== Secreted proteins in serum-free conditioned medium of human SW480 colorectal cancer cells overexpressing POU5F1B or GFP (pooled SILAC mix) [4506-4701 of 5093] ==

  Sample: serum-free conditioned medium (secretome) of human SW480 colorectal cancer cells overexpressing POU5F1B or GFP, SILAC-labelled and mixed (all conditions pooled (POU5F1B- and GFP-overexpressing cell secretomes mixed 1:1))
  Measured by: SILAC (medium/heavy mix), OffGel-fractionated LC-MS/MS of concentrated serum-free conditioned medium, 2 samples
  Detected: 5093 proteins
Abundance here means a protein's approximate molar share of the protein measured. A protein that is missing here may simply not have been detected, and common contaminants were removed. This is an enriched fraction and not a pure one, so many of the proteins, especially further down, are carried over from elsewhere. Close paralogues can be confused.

DENND6A: 0.19 ppm, annotated in: recycling endosome and cytoplasm; FNIP1: 0.19 ppm, annotated in: lysosome and cytoplasm; METTL16: 0.19 ppm, annotated in: nucleus and cytoplasm; GNL2: 0.19 ppm, annotated in: nucleus and nucleolus; PGAM5: 0.19 ppm, annotated in: mitochondrion; WDR83: 0.19 ppm, annotated in: cytoplasm and lysosome; GOLGA3: 0.19 ppm, annotated in: cytoplasm and Golgi; PDZK1/PDZK1P1: 0.19 ppm, annotated in: membrane and cell membrane; PRDM10: 0.19 ppm, annotated in: nucleus; MED1: 0.19 ppm, annotated in: nucleus; ANAPC1: 0.19 ppm; PTBP3: 0.19 ppm; RAD51AP1: 0.19 ppm, annotated in: chromosome and nucleus; HECTD1: 0.19 ppm; TSPAN33: 0.19 ppm, annotated in: cell membrane and cell junction; CNOT10: 0.19 ppm, annotated in: cytoplasm and nucleus; REEP6: 0.18 ppm, annotated in: endoplasmic reticulum and cytoplasmic vesicle; THSD7A: 0.18 ppm, annotated in: cell membrane and cell projection.
HERC6: 0.18 ppm, annotated in: cytoplasm and cytosol; LIG3: 0.18 ppm, annotated in: mitochondrion and nucleus; SLC12A4: 0.18 ppm, annotated in: cell membrane; VPS18: 0.18 ppm, annotated in: late endosome membrane and lysosome; LRIF1: 0.18 ppm, annotated in: chromosome and nucleus; DOP1B: 0.18 ppm, annotated in: early endosome membrane and Golgi; SLC12A7: 0.18 ppm, annotated in: cell membrane; MX1: 0.18 ppm, annotated in: cytoplasm and endoplasmic reticulum; STEAP1: 0.18 ppm, annotated in: endosome membrane and cell membrane; NFKBIB: 0.18 ppm, annotated in: cytoplasm and nucleus; TENM3: 0.18 ppm, annotated in: cell membrane and cell projection; NCOA7: 0.18 ppm, annotated in: nucleus; IRS2: 0.18 ppm, annotated in: cytoplasm and cytosol; PUM3: 0.18 ppm, annotated in: nucleus and nucleolus; ELP4: 0.18 ppm, annotated in: cytoplasm and nucleus; AHCYL2: 0.18 ppm, annotated in: cytoplasm and microsome; C6orf132: 0.18 ppm; WDR37: 0.18 ppm, annotated in: cytoplasm and nucleus.
PML: 0.18 ppm, annotated in: nucleus and nucleoplasm; TCF25: 0.18 ppm, annotated in: nucleus and cytoplasm; FCSK: 0.18 ppm; SRBD1: 0.18 ppm; SCHIP1/IQCJ-SCHIP1: 0.18 ppm, annotated in: cytoplasm; NOL9: 0.18 ppm, annotated in: nucleus and nucleolus; FYCO1: 0.18 ppm, annotated in: cytoplasmic vesicle and autophagosome; SARAF: 0.17 ppm, annotated in: endoplasmic reticulum; ABR: 0.17 ppm, annotated in: cell projection and dendritic spine; KNTC1: 0.17 ppm, annotated in: cytoplasm and nucleus; SYVN1: 0.17 ppm, annotated in: endoplasmic reticulum; PALB2: 0.17 ppm, annotated in: nucleus; STK4: 0.17 ppm, annotated in: cytoplasm and nucleus; BORCS6: 0.17 ppm, annotated in: lysosome; MAP3K9/MAP3K10: 0.17 ppm; COX19: 0.17 ppm, annotated in: cytoplasm and cytosol; POLR1E: 0.17 ppm, annotated in: nucleus and nucleolus; PIK3AP1: 0.17 ppm, annotated in: cytoplasm and cell membrane.
INF2: 0.17 ppm, annotated in: cytoplasm and perinuclear region; MBD3: 0.17 ppm, annotated in: nucleus and chromosome; SLC25A13: 0.17 ppm, annotated in: mitochondrion; RRP7A: 0.17 ppm, annotated in: nucleus and nucleolus; STAMBPL1: 0.17 ppm; KLC2: 0.17 ppm, annotated in: cytoplasm and cytoskeleton; ZGPAT: 0.17 ppm, annotated in: nucleus; WAPL: 0.17 ppm, annotated in: nucleus and chromosome; ARHGAP35: 0.17 ppm, annotated in: cytoplasm and cytoskeleton; HPSE: 0.16 ppm, annotated in: lysosome and secreted; CEP97: 0.16 ppm, annotated in: cytoplasm and cytoskeleton; NLRX1: 0.16 ppm, annotated in: mitochondrion; CDH17: 0.16 ppm, annotated in: cell membrane; ACACA: 0.16 ppm, annotated in: cytoplasm and cytosol; FAM91A1: 0.16 ppm, annotated in: Golgi and cytoplasmic vesicle; BIRC6: 0.16 ppm, annotated in: Golgi and endosome; TAOK1: 0.16 ppm, annotated in: cytoplasm; ANKRD17: 0.16 ppm, annotated in: cytoplasm and nucleus.
DENND2B: 0.16 ppm, annotated in: cytoplasm and cell cortex; RBL1: 0.16 ppm, annotated in: nucleus; FOSL1: 0.16 ppm, annotated in: nucleus; RDH13: 0.16 ppm, annotated in: mitochondrion; DUS3L: 0.16 ppm; TMEM87B: 0.16 ppm, annotated in: Golgi; RFX5: 0.16 ppm, annotated in: nucleus; ITM2C: 0.16 ppm, annotated in: lysosome and cell membrane; ATN1: 0.16 ppm, annotated in: nucleus and cytoplasm; RING1: 0.16 ppm, annotated in: nucleus; RGS3: 0.16 ppm, annotated in: cytoplasm and nucleus; ARMH3: 0.16 ppm, annotated in: Golgi and cytoplasm; USP48: 0.16 ppm, annotated in: cytoplasm and nucleus; ECHDC1: 0.16 ppm, annotated in: cytoplasm and cytosol; UACA: 0.16 ppm, annotated in: nucleus and cytoplasm; GIT2: 0.16 ppm; NDUFS5: 0.16 ppm, annotated in: mitochondrion; FNDC3A: 0.15 ppm, annotated in: Golgi.
OSBPL8: 0.15 ppm, annotated in: endoplasmic reticulum and nucleus; LIN54: 0.15 ppm, annotated in: nucleus; ISG20L2: 0.15 ppm, annotated in: nucleus and nucleolus; IFT140: 0.15 ppm, annotated in: cytoplasm and cytoskeleton; ZC3HAV1L: 0.15 ppm; BCAR3: 0.15 ppm, annotated in: cytoplasm and cell junction; NIPSNAP2: 0.15 ppm, annotated in: mitochondrion; TXNIP: 0.15 ppm, annotated in: cytoplasm and nucleus; NOL6: 0.15 ppm, annotated in: nucleus and nucleolus; NUP54: 0.15 ppm, annotated in: nucleus and nuclear pore complex; SFSWAP: 0.15 ppm, annotated in: nucleus; BCKDHA: 0.15 ppm, annotated in: mitochondrion; GOLGA2: 0.15 ppm, annotated in: Golgi and endoplasmic reticulum; KLHDC10: 0.15 ppm, annotated in: nucleus and cytoplasm; SUGP1: 0.15 ppm, annotated in: nucleus; SMAD5: 0.15 ppm, annotated in: cytoplasm and nucleus; ARFGEF2: 0.15 ppm, annotated in: cytoplasm and membrane; WASL: 0.15 ppm, annotated in: cytoplasm and cytoskeleton.
FBXO45: 0.15 ppm, annotated in: secreted and postsynaptic cell membrane; POLR3C: 0.15 ppm, annotated in: nucleus; UTP20: 0.15 ppm, annotated in: nucleus and nucleolus; UBE4B: 0.15 ppm, annotated in: cytoplasm and nucleus; PLPP1: 0.14 ppm, annotated in: cell membrane and apical cell membrane; PMS2: 0.14 ppm, annotated in: nucleus; SCARF2: 0.14 ppm, annotated in: membrane; USP13: 0.14 ppm, annotated in: cytoplasm; DIS3L2: 0.14 ppm, annotated in: cytoplasm and p-body; ASCC1: 0.14 ppm, annotated in: nucleus; PEX19/DCAF8: 0.14 ppm, annotated in: cytoplasm and peroxisome; RASA1: 0.14 ppm, annotated in: cytoplasm; KLHL12: 0.14 ppm, annotated in: cytoplasmic vesicle and copii-coated vesicle; VPS11: 0.14 ppm, annotated in: endosome and late endosome membrane; MGAM2: 0.14 ppm, annotated in: membrane; RNF14: 0.14 ppm, annotated in: cytoplasm and nucleus; KEAP1: 0.14 ppm, annotated in: cytoplasm and nucleus; MORC3: 0.14 ppm, annotated in: nucleus and nucleoplasm.
NSD3: 0.14 ppm, annotated in: nucleus and chromosome; PKN2: 0.14 ppm, annotated in: cytoplasm and nucleus; FAM234B: 0.14 ppm, annotated in: membrane and Golgi; VPS33A: 0.14 ppm, annotated in: cytoplasmic vesicle and late endosome membrane; ATG13: 0.14 ppm, annotated in: cytoplasm and cytosol; WDR19: 0.14 ppm, annotated in: cell projection and cilium; NOP53: 0.14 ppm, annotated in: nucleus and nucleolus; PTGES2: 0.14 ppm, annotated in: Golgi and cytoplasm; RBM42: 0.13 ppm, annotated in: nucleus and cytoplasm; BUB1: 0.13 ppm, annotated in: nucleus and chromosome; IP6K1: 0.13 ppm, annotated in: cytoplasm and nucleus; VIRMA: 0.13 ppm, annotated in: nucleus and nucleoplasm; C17orf75: 0.13 ppm, annotated in: Golgi and cytoplasmic vesicle; BCAP29: 0.13 ppm, annotated in: endoplasmic reticulum; PRKAA1: 0.13 ppm, annotated in: cytoplasm and nucleus; REPIN1: 0.13 ppm, annotated in: nucleus and cytoplasm; TRPT1: 0.13 ppm; SLAIN2: 0.13 ppm, annotated in: cytoplasm and cytoskeleton.
NDC80: 0.13 ppm, annotated in: nucleus and chromosome; PCIF1: 0.13 ppm, annotated in: nucleus; ACY3: 0.13 ppm, annotated in: apical cell membrane and cytoplasm; PARP14: 0.13 ppm, annotated in: nucleus and cytoplasm; GTF2E2: 0.13 ppm, annotated in: nucleus; THOC7: 0.13 ppm, annotated in: cytoplasm and nucleus; TRMT1L: 0.13 ppm, annotated in: nucleus and nucleolus; KANK1: 0.13 ppm, annotated in: cytoplasm and cell cortex; SOX13: 0.13 ppm, annotated in: nucleus and cytoplasm; ALKBH8: 0.13 ppm, annotated in: cytoplasm and nucleus; TASP1: 0.13 ppm; TTC7B: 0.13 ppm, annotated in: cytoplasm and cytosol; TMOD2: 0.13 ppm, annotated in: cytoplasm and cytoskeleton; KIAA0586: 0.13 ppm, annotated in: cytoplasm and cytoskeleton; MCC: 0.13 ppm, annotated in: cell membrane and cell projection; FBXO11: 0.13 ppm, annotated in: nucleus and chromosome; WDR62: 0.13 ppm, annotated in: nucleus and cytoplasm; ASIC1: 0.13 ppm, annotated in: cell membrane and postsynaptic cell membrane.
ARHGEF12: 0.13 ppm, annotated in: cytoplasm and membrane; APAF1: 0.13 ppm, annotated in: cytoplasm; ANKRD20A8P: 0.13 ppm; SLC35F6: 0.13 ppm, annotated in: mitochondrion and lysosome; MYBL2: 0.13 ppm, annotated in: nucleus; RASA3: 0.13 ppm, annotated in: cell membrane; SS18L1: 0.12 ppm, annotated in: nucleus and chromosome; UNK: 0.12 ppm, annotated in: cytoplasm; MAML1: 0.12 ppm, annotated in: nucleus; GIT1: 0.12 ppm, annotated in: cytoplasm and synapse; WDR3: 0.12 ppm, annotated in: nucleus and nucleolus; BORCS5: 0.12 ppm, annotated in: lysosome; TNIP1: 0.12 ppm, annotated in: cytoplasm and nucleus; TRIOBP: 0.12 ppm, annotated in: nucleus and cytoplasm; PLEKHA6: 0.12 ppm; ATP6V0D1: 0.12 ppm, annotated in: membrane and lysosome; ADAMTS19: 0.12 ppm, annotated in: secreted and extracellular space; TXNDC9: 0.12 ppm, annotated in: cytoplasm and nucleus.
AIFM2: 0.12 ppm, annotated in: lipid droplet and cell membrane; STK39: 0.12 ppm, annotated in: cytoplasm and nucleus; PRKACA: 0.12 ppm, annotated in: cytoplasm and cell membrane; POC5: 0.12 ppm, annotated in: cytoplasm and cytoskeleton; DNAAF5: 0.12 ppm, annotated in: cytoplasm and dynein axonemal particle; CDC16: 0.12 ppm, annotated in: cytoplasm and cytoskeleton; OBSL1: 0.12 ppm, annotated in: cytoplasm and cytoskeleton; INPP5D: 0.12 ppm, annotated in: cytoplasm and cell membrane; GTF3C2: 0.12 ppm, annotated in: nucleus; MPP1: 0.12 ppm, annotated in: cell membrane and cell projection; SEPHS2: 0.12 ppm; AASS: 0.12 ppm, annotated in: mitochondrion; ITPKA: 0.12 ppm, annotated in: cytoplasm and cytoskeleton; ADAMTSL4: 0.12 ppm, annotated in: secreted and extracellular space; ZNF644: 0.12 ppm, annotated in: nucleus; EHBP1L1: 0.12 ppm, annotated in: endosome.